Protein content of posterior presomitic mesoderm in E10.5 mouse embryo tails (1 to 199 of 7375)

The posterior presomitic mesoderm sits at the tip of the embryonic tail, next to the tailbud. Here, high Wnt and FGF signalling keep cells immature while the segmentation clock oscillates. Tissue from this region was dissected from E10.5 mouse embryos and pooled across embryos for proteomics.

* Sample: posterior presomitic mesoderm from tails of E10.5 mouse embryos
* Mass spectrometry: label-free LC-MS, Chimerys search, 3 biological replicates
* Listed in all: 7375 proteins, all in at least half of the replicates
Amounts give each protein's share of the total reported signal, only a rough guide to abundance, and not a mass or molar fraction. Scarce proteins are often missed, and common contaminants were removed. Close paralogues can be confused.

1. Actg1 (Actin, cytoplasmic 2)	2.8%
2. Eef1a1 (Elongation factor 1-alpha)	1.4%
3. LOC665622 (Histone H2B)	1.4%
4. Tubb5 (Tubulin beta-5 chain)	1.2%
5. Hist2h4 (Histone H4)	1.2%
6. EG433182 (Enolase 1, alpha non-neuron)	1.2%
7. Hspa8 (Putative uncharacterized protein)	1.1%
8. Hsp90ab1 (Heat shock protein HSP 90-beta)	1.1%
9. Hsp90aa1 (Heat shock protein 90, alpha (Cytosolic), class A member 1)	1.1%
10. Eef2 (Putative uncharacterized protein)	1.1%
11. Pkm (Pyruvate kinase PKM)	1%
12. Hba-x (Globin e1)	0.85%
13. Hbb-y (Globin b1)	0.8%
14. H2ax (Histone H2AX)	0.74%
15. H3c14 (Histone H3.2)	0.73%
16. Tuba1c (Tubulin alpha chain)	0.71%
17. Gapdh (Glyceraldehyde-3-phosphate dehydrogenase)	0.67%
18. Myh9 (Myosin-9)	0.67%
19. Ldha (L-lactate dehydrogenase)	0.61%
20. Ppia (Peptidyl-prolyl cis-trans isomerase A)	0.54%
21. Q9CY06 (Globin domain-containing protein)	0.52%
22. Ptma (Putative uncharacterized protein)	0.5%
23. Pgk1 (Phosphoglycerate kinase 1)	0.48%
24. Hnrnpa1 (Putative uncharacterized protein)	0.47%
25. Hspd1 (60 kDa heat shock protein, mitochondrial)	0.43%
26. Hsp90b1 (Putative uncharacterized protein)	0.42%
27. Hbb-bh1 (Hemoglobin subunit beta-H1)	0.42%
28. Hspa5 (Endoplasmic reticulum chaperone BiP)	0.41%
29. Ncl (Nucleolin)	0.41%
30. Aldoa (Fructose-bisphosphate aldolase)	0.4%
31. H1f2 (Histone cluster 1, H1c)	0.39%
32. Ywhae (Putative uncharacterized protein)	0.39%
33. Hnrnpa2b1 (Heterogeneous nuclear ribonucleoproteins A2/B1)	0.39%
34. Pdia3 (Protein disulfide-isomerase A3)	0.39%
35. Npm1 (Nucleophosmin)	0.38%
36. Vcp (Transitional endoplasmic reticulum ATPase)	0.36%
37. Hnrnpa3 (Putative uncharacterized protein)	0.36%
38. Hnrnpu (Putative uncharacterized protein)	0.35%
39. Rpl4 (Large ribosomal subunit protein uL4)	0.34%
40. Hnrnpm (Putative uncharacterized protein)	0.34%
41. Hnrnpk (Heterogeneous nuclear ribonucleoprotein K)	0.34%
42. Hist2h2aa1 (Histone H2A)	0.34%
43. Gm20390 (Nucleoside diphosphate kinase)	0.33%
44. Fasn (Fatty acid synthase)	0.31%
45. Eif4a1 (Eukaryotic initiation factor 4A-I)	0.31%
46. Flna (Filamin-A)	0.3%
47. Ddx5 (Putative uncharacterized protein)	0.3%
48. Tpi1 (Triosephosphate isomerase)	0.29%
49. Tkt (Transketolase)	0.28%
50. Rps3a (Small ribosomal subunit protein eS1)	0.28%
51. Prdx1 (Peroxiredoxin-1)	0.27%
52. Dlgap5 (Disks large-associated protein 5)	0.27%
53. Ywhaz (14-3-3 protein zeta/delta)	0.27%
54. Rpl3 (Large ribosomal subunit protein uL3)	0.27%
55. Rps8 (40S ribosomal protein S8)	0.26%
56. Rpl7 (Putative uncharacterized protein)	0.26%
57. Pgam1 (Phosphoglycerate mutase)	0.26%
58. Rps4x (40S ribosomal protein S4)	0.25%
59. Lmnb1 (Lamin-B1)	0.25%
60. Vim (Putative uncharacterized protein)	0.25%
61. Rps3 (Putative uncharacterized protein)	0.25%
62. Sfpq (Splicing factor, proline- and glutamine-rich)	0.24%
63. Rack1 (Small ribosomal subunit protein RACK1)	0.24%
64. Cct8 (MKIAA0002 protein)	0.24%
65. Rpl6 (Large ribosomal subunit protein eL6)	0.24%
66. Eef1g (Elongation factor 1-gamma)	0.24%
67. Hmgb1 (High mobility group box 1)	0.24%
68. Rpl7a (Rpl7a protein)	0.23%
69. Atp5f1b (ATP synthase F(1) complex catalytic subunit beta, mitochondrial)	0.23%
70. Tpm1 (Putative uncharacterized protein)	0.22%
71. Rps11 (Putative uncharacterized protein)	0.22%
72. Rpl8 (Large ribosomal subunit protein uL2)	0.22%
73. P4hb (Protein disulfide-isomerase)	0.21%
74. Dync1h1 (Cytoplasmic dynein 1 heavy chain 1)	0.21%
75. Cltc (Clathrin heavy chain)	0.21%
76. Fn1 (Fibronectin)	0.21%
77. Rps9 (Small ribosomal subunit protein uS4)	0.21%
78. Fkbp4 (Peptidyl-prolyl cis-trans isomerase FKBP4)	0.21%
79. Cct3 (T-complex protein 1 subunit gamma)	0.21%
80. Atp5f1a (ATP synthase F(1) complex subunit alpha, mitochondrial)	0.2%
81. Calr (Calreticulin)	0.2%
82. Hbbt1 (Beta-globin)	0.2%
83. Ddx3x (Putative uncharacterized protein)	0.2%
84. Cct4 (T-complex protein 1 subunit delta)	0.2%
85. Q3THJ6 (Uncharacterized protein)	0.2%
86. Rps18-ps6 (Small ribosomal subunit protein uS13)	0.19%
87. Stip1 (Putative uncharacterized protein)	0.19%
88. Rpl13 (Large ribosomal subunit protein eL13)	0.19%
89. Cct2 (Chaperonin subunit 2 (Beta), isoform CRA_a)	0.19%
90. Nasp (Nuclear autoantigenic sperm protein)	0.19%
91. Hnrnph1 (Heterogeneous nuclear ribonucleoprotein H)	0.18%
92. Actn4 (Actinin alpha 4)	0.18%
93. Rpl5 (Putative uncharacterized protein)	0.18%
94. Rpsa (Laminin receptor)	0.18%
95. Serpinh1 (Serpin H1)	0.18%
96. Hspa4 (MKIAA4025 protein)	0.18%
97. Afp (Alpha-fetoprotein)	0.18%
98. Cct5 (T-complex protein 1 subunit epsilon)	0.18%
99. Eif3a (Eukaryotic translation initiation factor 3 subunit A)	0.18%
100. Fras1 (Extracellular matrix organizing protein FRAS1)	0.18%
101. Fscn1 (Fascin)	0.18%
102. Rps2 (Small ribosomal subunit protein uS5)	0.17%
103. Kxd1 (KxDL motif-containing protein 1)	0.17%
104. Cct7 (T-complex protein 1 subunit eta)	0.17%
105. Tcp1 (T-complex protein 1 subunit alpha)	0.17%
106. Cct6a (Putative uncharacterized protein)	0.17%
107. Rplp0 (60S acidic ribosomal protein P0)	0.17%
108. Ptk7 (Inactive tyrosine-protein kinase 7)	0.16%
109. Dpysl2 (Dihydropyrimidinase-related protein 2)	0.16%
110. Hmgb2 (High mobility group protein B2)	0.16%
111. Trim28 (Transcription intermediary factor 1-beta)	0.16%
112. Pcbp1 (Poly(rC)-binding protein 1)	0.15%
113. Uba1 (Uncharacterized protein)	0.15%
114. Hspa9 (Stress-70 protein, mitochondrial)	0.15%
115. Dhx9 (ATP-dependent RNA helicase A)	0.15%
116. Dnah11 (Dynein, axonemal, heavy chain 11)	0.15%
117. Rpl10a (Ribosomal protein)	0.15%
118. Ahcy (Adenosylhomocysteinase)	0.15%
119. Prdx2 (Peroxiredoxin-2)	0.15%
120. Slc25a4 (ADP/ATP translocase 1)	0.15%
121. Myh10 (Myosin-10)	0.15%
122. Cfl1 (Cofilin-1)	0.14%
123. Pcna (Proliferating cell nuclear antigen)	0.14%
124. Nono (Putative uncharacterized protein)	0.14%
125. Rpl18 (MCG132477, isoform CRA_a)	0.14%
126. Trap1 (Putative uncharacterized protein)	0.14%
127. Rps19 (Rps19 protein)	0.14%
128. Pabpc1 (Polyadenylate-binding protein 1)	0.14%
129. Rpl23a-ps3 (Uncharacterized protein)	0.14%
130. Rps12 (40S ribosomal protein S12)	0.14%
131. Calm3 (Calmodulin-3)	0.14%
132. Hnrnpl (Heterogeneous nuclear ribonucleoprotein L)	0.14%
133. Rpl27 (60S ribosomal protein L27)	0.14%
134. Igf2bp1 (Insulin-like growth factor 2 mRNA-binding protein 1)	0.14%
135. Rps6 (40S ribosomal protein S6)	0.14%
136. Rps7 (Putative uncharacterized protein)	0.14%
137. Arfgef1 (Brefeldin A-inhibited guanine nucleotide-exchange protein 1)	0.14%
138. H1-5 (Histone H1.5)	0.13%
139. Pdia4 (Protein disulfide-isomerase A4)	0.13%
140. Rpl18a (Large ribosomal subunit protein eL20)	0.13%
141. Ddx39b (Uncharacterized protein)	0.13%
142. Mdh2 (Malate dehydrogenase, mitochondrial)	0.13%
143. Serbp1 (SERPINE1 mRNA-binding protein 1)	0.13%
144. Pitrm1 (Presequence protease, mitochondrial)	0.13%
145. Ipo5 (Importin-5)	0.13%
146. Ran (GTP-binding nuclear protein Ran)	0.13%
147. Nedd4 (E3 ubiquitin-protein ligase)	0.12%
148. Hnrnpc (Putative uncharacterized protein)	0.12%
149. Rpl31 (MCG126194, isoform CRA_a)	0.12%
150. Rpl29 (Large ribosomal subunit protein eL29)	0.12%
151. Rpl32 (Large ribosomal subunit protein eL32)	0.12%
152. Pfn1 (Profilin-1)	0.12%
153. Hspe1 (10 kDa heat shock protein, mitochondrial)	0.12%
154. Set (Protein SET)	0.12%
155. Hnrnpab (Heterogeneous nuclear ribonucleoprotein A/B)	0.12%
156. Pa2g4 (Proliferation-associated 2G4)	0.12%
157. Rps16 (Small ribosomal subunit protein uS9)	0.12%
158. Rpl12 (Putative uncharacterized protein)	0.12%
159. rps14 (Ribosomal protein S14)	0.12%
160. Gdi2 (Rab GDP dissociation inhibitor)	0.12%
161. Ywhaq (14-3-3 protein theta)	0.12%
162. Eprs1 (Bifunctional glutamate/proline--tRNA ligase)	0.12%
163. Eftud2 (Putative uncharacterized protein)	0.11%
164. Rpl36-ps3 (60S ribosomal protein L36)	0.11%
165. Ppp2r1a (Serine/threonine-protein phosphatase 2A 65 kDa regulatory subunit A alpha isoform)	0.11%
166. Rpl14 (Putative uncharacterized protein)	0.11%
167. Gpi (Glucose-6-phosphate isomerase)	0.11%
168. Rps13 (Small ribosomal subunit protein uS15)	0.11%
169. Rpl17 (Large ribosomal subunit protein uL22)	0.11%
170. Rpl21 (Large ribosomal subunit protein eL21)	0.11%
171. Eif4a3 (Eukaryotic initiation factor 4A-III)	0.11%
172. Rpl13a (Large ribosomal subunit protein uL13)	0.11%
173. Mybbp1a (MYB binding protein (P160) 1a, isoform CRA_b)	0.11%
174. Gm10020 (Ribosomal protein L15)	0.11%
175. Msn (Moesin)	0.11%
176. Igfbp3 (Insulin-like growth factor-binding protein 3)	0.11%
177. Tpm3 (Putative uncharacterized protein)	0.11%
178. Mrps25 (Small ribosomal subunit protein mS25)	0.11%
179. Kpnb1 (Importin subunit beta-1)	0.11%
180. Matr3 (MCG121979, isoform CRA_c)	0.11%
181. Sptan1 (Spectrin alpha chain, non-erythrocytic 1)	0.11%
182. Eif4g1 (Eukaryotic translation initiation factor 4 gamma 1)	0.11%
183. Eno3 (Beta-enolase)	0.1%
184. Rps15a (Small ribosomal subunit protein uS8)	0.1%
185. Acly (ATP-citrate synthase)	0.1%
186. Mcm6 (DNA helicase)	0.1%
187. Impdh2 (Inosine-5'-monophosphate dehydrogenase 2)	0.1%
188. Rps20 (Small ribosomal subunit protein uS10)	0.1%
189. Ddb1 (DNA damage-binding protein 1)	0.1%
190. Ptms (Ptms protein)	0.1%
191. Got2 (Aspartate aminotransferase, mitochondrial)	0.1%
192. Flnb (Filamin-B)	0.1%
193. Hnrnpf (Heterogeneous nuclear ribonucleoprotein F)	0.1%
194. Cand1 (Cullin-associated NEDD8-dissociated protein 1)	0.099%
195. Prpf8 (Pre-mRNA-processing-splicing factor 8)	0.099%
196. Prmt1 (Protein arginine N-methyltransferase 1)	0.098%
197. Ybx1 (Putative uncharacterized protein)	0.096%
198. Rpl27a (Large ribosomal subunit protein uL15)	0.095%
199. Hsph1 (Heat shock protein 105 kDa)	0.095%

Embryonic globins appear among the most abundant proteins, consistent with blood carried in the dissected tissue. Glycolytic enzymes such as enolase, pyruvate kinase, Gapdh, Ldha and Pgk1 are prominent.